## Arabidopsis thaliana At3g22210, At3g22210 [AT3G22210]

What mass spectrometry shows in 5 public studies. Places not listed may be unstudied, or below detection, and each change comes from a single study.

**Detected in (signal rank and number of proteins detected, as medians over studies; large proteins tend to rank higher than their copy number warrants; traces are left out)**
• whole plant  rank 2700 of 7300 (2 studies, 2300 to 3200)

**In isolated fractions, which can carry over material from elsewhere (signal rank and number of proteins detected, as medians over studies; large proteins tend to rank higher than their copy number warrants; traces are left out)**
• leaf, thylakoid membranes  rank 180 of 2000 (1 study)
• shoot, thylakoids  rank 580 of 2600 (1 study)

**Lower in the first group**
• pNHP2 line vs wild type [leaves of 28-day-old Arabidopsis thaliana plants]: 1.9× (n=3)